# motD – MotD, Pseudomonas aeruginosa [G3XD90]

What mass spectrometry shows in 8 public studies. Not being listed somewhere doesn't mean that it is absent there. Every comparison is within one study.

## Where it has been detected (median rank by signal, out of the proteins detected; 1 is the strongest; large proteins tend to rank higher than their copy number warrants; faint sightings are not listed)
- cultured cells (Pseudomonas aeruginosa with Pseudomonas phage WCHPA-P1) [no. 1500 of 3400 (1 study)]
- cultured cells [no. 2100 of 3900 (5 studies, 1500 to 2500)]
- cultured cells (Pseudomonas aeruginosa with Pseudomonas phage phiKZ) [no. 1900 of 3000 (2 studies, 1600 to 2200)]

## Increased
- Pseudomonas aeruginosa clinical isolate LESB58 grown in cation-adjusted Mueller-Hinton broth | carbenicillin (4 h) vs untreated 4 h control | 2.3-fold (n=4)
- Pseudomonas aeruginosa clinical isolate LESB58 grown in cation-adjusted Mueller-Hinton broth | piperacillin (4 h) vs untreated 4 h control | 1.6-fold (n=4)

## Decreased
- Pseudomonas aeruginosa cultured in LB medium to early stationary phase | oxaborole-resistant mutant 5 vs wild type | 1.6-fold (n=4)
- Pseudomonas aeruginosa cultured in LB medium to early stationary phase | oxaborole-resistant mutant 7 vs wild type | 1.5-fold (n=4)
- Pseudomonas aeruginosa cultured in LB medium to early stationary phase | oxaborole-resistant mutant 10 vs wild type | 1.6-fold (n=4)